== V-type proton ATPase subunit G (ATP6V1G1) in Macaca fascicularis ==

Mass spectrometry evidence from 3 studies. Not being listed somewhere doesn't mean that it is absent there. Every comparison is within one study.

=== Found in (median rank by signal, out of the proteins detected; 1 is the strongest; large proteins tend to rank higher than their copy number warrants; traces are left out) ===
• cerebral cortex [no. 1100 of 5300 (1 study)]
• spinal cord [no. 1200 of 5200 (1 study)]
• liver [no. 2500 of 4300 (1 study)]

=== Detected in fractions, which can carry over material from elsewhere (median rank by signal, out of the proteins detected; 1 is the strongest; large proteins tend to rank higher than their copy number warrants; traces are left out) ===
• cerebral cortex, synaptosomes [no. 460 of 7900 (1 study)]